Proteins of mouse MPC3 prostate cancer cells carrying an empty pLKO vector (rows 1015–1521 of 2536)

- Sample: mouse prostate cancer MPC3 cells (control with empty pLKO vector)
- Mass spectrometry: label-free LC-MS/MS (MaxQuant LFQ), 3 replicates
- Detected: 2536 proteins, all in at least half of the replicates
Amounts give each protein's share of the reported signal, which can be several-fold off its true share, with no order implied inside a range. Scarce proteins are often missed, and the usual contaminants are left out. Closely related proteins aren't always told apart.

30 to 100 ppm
- Abracl
- Acaa1a/Acaa1b
- Acadm
- Acads
- Aco1
- Acp1
- Acsl1
- Acsl4
- Acsl5
- Actl6a
- Afdn
- Agfg1
- Agps
- Aip
- Ampd2
- Ankfy1
- Ankrd17
- Ap1b1
- Ap1g1
- Ap1m1
- Ap2a1
- Ap3b1
- Ap3d1
- Ap3m1
- Apbb1ip
- Apip
- Arf5
- Arf6
- Arfgap2
- Arfip1
- Arhgef2
- Arl3
- Arl6ip5
- Arpc3
- Arpc4
- Arpc5
- Arpin
- Arpp19
- Asph
- Aspscr1
- Atl2
- Atl3
- Atp13a1
- Atp1b3
- Atp2b1
- Atp5mg
- Atp5mk
- Atp6v1c1
- Atp6v1e1
- Atp6v1g1
- Atp6v1h
- Atxn2
- Baiap2
- Bax
- Bcar1
- Blmh
- Blvra
- Blvrb
- Bpnt1
- Bud31
- C1qbp
- Capn1
- Cav1
- Cbr1
- Ccdc124
- Ccdc6
- Ccn1
- Ccn2
- Ccnb1
- Cda
- Cdc42ep1
- Cdk4
- Celf1
- Chchd2
- Chchd3
- Chmp1a
- Ciapin1
- Cip2a
- Cks1b
- Clpp
- Clpx
- Cnpy2
- Cnpy4
- Cobll1
- Col6a2
- Colgalt1
- Comt
- Cope
- Cops8
- Copz1
- Coro1b
- Coro1c
- Cotl1
- Cox6c
- Cpne1
- Cpne3
- Cpox
- Creld2
- Crip2
- Crk
- Crkl
- Crlf3
- Ctbp2
- Ctsa
- Ctsl
- Cttn
- Cul2
- Cul5
- Cyc1
- Cyfip1
- Dad1
- Dcps
- Dctn4
- Ddah1
- Ddt
- Ddx17
- Ddx20
- Ddx39b
- Ddx42
- Denr
- Dlat
- Dlgap5
- Dnajb1
- Dnajb11
- Dnajc3
- Dnpep
- Dnph1
- Dock7
- Dohh
- Dync1li1
- Dync1li2
- Dynll2
- Dynlrb1
- Dynlt1
- Echs1
- Eci1
- Efhd2
- Ehd4
- Eif2b1
- Eif2b2
- Eif2b5
- Eif3m
- Elac2
- Elp1
- Emc1
- Emc2
- Emc7
- Ephx1
- Eps15l1
- Erc1
- Ercc6l
- Erlin2
- Erp29
- Faf1
- Fam107b
- Fam98b
- Fblim1
- Fbln2
- Fen1
- Fhod1
- Filip1l
- Fis1
- Fkbp8
- Fmr1
- Fstl1
- G3bp2
- Gapvd1
- Gatad2b
- Gcsh
- Gdi1
- Get3
- Gfus
- Glrx5
- Gmds
- Gmfb
- Gnai3
- Gns
- Golga2
- Gorasp2
- Gtf2f1
- Gtf2f2
- Gtf2i
- H1-1
- H3-3a/H3c2/H3c1/…
- Hadh
- Hectd1
- Hells
- Hgs
- Hmgb3
- Hmox2
- Hnrnph2
- Hnrnpll
- Hnrnpul1
- Hpcal1/Hpca
- Hspg2
- Idh3g
- Idi1
- Ifi204
- Ikbip
- Ilf3
- Impdh1
- Ipo9
- Irf2bp2
- Ist1
- Isyna1
- Itgav
- Itm2b
- Itpa
- Jmjd6
- Jpt1
- Kif2a
- Klc1
- Klhdc4
- Kpna3
- Kpna4
- Krt19
- Lamc1
- Larp4
- Larp7
- Lbr
- Ldlr
- Letm1
- Lin7c
- Lmnb1
- Lonp1
- Lrrc40
- Lrrc47
- Lsm2
- Lsm8
- Ltbp1
- Luc7l
- Luc7l3
- Ly75
- Lyar
- M6pr
- Macf1
- Mad2l1
- Map1s
- Map2k1
- Map2k3
- Map2k4
- Map3k20
- Mapk3
- Marcksl1
- Mat2b
- Mbnl2
- Mcts1
- Me2
- Metap1
- Mia3
- Mlec
- Mob1a
- Mov10
- Mpp1
- Mrps23
- Mrto4
- Msh2
- Msh6
- Msto1
- Mtch2
- Mtco2
- Mthfd2
- Mtpn
- Mydgf
- Myef2
- Nae1
- Nampt
- Nans
- Ncam1
- Nckap1
- Ncln
- Ndrg1
- Ndufa8
- Nek7
- Nfu1
- Nherf1
- Nhlrc2
- Nit2
- Nle1
- Nmral1
- Nmt1
- Nob1
- Nop56
- Nrdc
- Nsdhl
- Nsf
- Nt5c
- Nucb2
- Nucks1
- Nudcd1
- Nufip2
- Nup155
- Nup50
- Ogfr
- Osbp
- Ostf1
- Pafah1b2
- Papss1
- Pawr
- Pbk
- Pck2
- Pcmt1
- Pcnp
- Pcolce
- Pdcd6
- Pde12
- Pdlim7
- Pds5a
- Pds5b
- Pepd
- Pes1
- Pfdn6
- Pgls
- Pgrmc2
- Phf5a
- Picalm
- Pin1
- Pin4
- Pitpna
- Pkn2
- Plod1
- Plod2
- Plxnb2
- Pmm2
- Pmpcb
- Poglut2
- Pola1
- Ppat
- Ppfibp1
- Ppme1
- Ppp1cb
- Ppp1r14b
- Ppp1r2
- Ppp1r7
- Ppp2r1b
- Ppp3ca
- Ppp4r3a
- Ppp6c
- Ppp6r3
- Prim2
- Prkaa1
- Prpf40a
- Prpsap1
- Psap
- Psip1
- Psme2
- Psmg1
- Ptgr1
- Ptpn1
- Ptpn23
- Ptprk
- Ptrh2
- Purb
- Pus7
- Pxn
- Rab21
- Rai14
- Raver1
- Rbm25
- Rbm39
- Rbm8a
- Rbx1
- Rcn1
- Reep5
- Rfc2
- Rfc5
- Rhoc
- Rnf213
- Rnpep
- Rock2
- Rpa2
- Rpap3
- Rps27l
- Rps6ka3
- Rrp12
- Rsl1d1
- RTRAF
- Sacm1l
- Sacs
- Sar1b
- Sbds
- Scamp3
- Scfd1
- Scp2
- Scpep1
- Scrib
- Sdhb
- Sec23ip
- Sec62
- Septin8
- Sf3a2
- Sfr1
- Sfxn1
- Sgpl1
- Sh3gl1
- Sh3kbp1
- Sh3pxd2b
- Slc16a1
- Slc25a12
- Slc7a1
- Slc7a5
- Smarcc1
- Smchd1
- Smyd5
- Snrpa
- Snrpa1
- Snrpb/Snrpn
- Snrpb2
- Snrpc
- Snrpd1
- Snrpe
- Snrpf
- Snx27
- Snx5
- Snx9
- Sod2
- Spag7
- Spart
- Spcs2
- Sra1
- Srpk1
- Srprb
- Srrm1
- Ssr1
- Ssr4
- Stam2
- Stat3
- Stat5b
- Stk24
- Stk3
- Stoml2
- Stt3a
- Stub1
- Stxbp1
- Supt5h
- Tbc1d15
- Tbcd
- Tcf25
- Tcof1
- Tecr
- Timm13
- Timm44
- Tjp1
- Tjp2
- Tm9sf3
- Tm9sf4
- Tma7
- Tmem109
- Tmem263
- Tmem33
- Tmem43
- Tmod3
- Tmx1
- Tmx3
- Top1
- Top2a
- Tpd52
- Tra2b
- Trappc3
- Trim47
- Trir
- Trmt1
- Trmt112
- Trmt2a
- Trnt1
- Tsfm
- Tsg101
- Tsn
- Tsr1
- Ttc1
- Txlna
- Txndc12
- Txndc17
- Uap1
- Uap1l1
- Uba3
- Uba6
- Ube2o
- Ube2z
- Ube3a
- Ube4b
- Ubl4a
- Ubqln1
- Ubxn1
- Uck2
- Ufm1
- Uqcrb
- Uqcrq
- Usp39
- Usp4
- Usp47
- Vamp3
- Vdac2
- Vps4b
- Vta1
- Wars1
- Washc2
- Wdhd1
- Wdr77
- Wnk1
- Xpo7
- Yars2
- Zc3h15
- Zc3hav1
- Zmpste24
- Zpr1
- Zranb2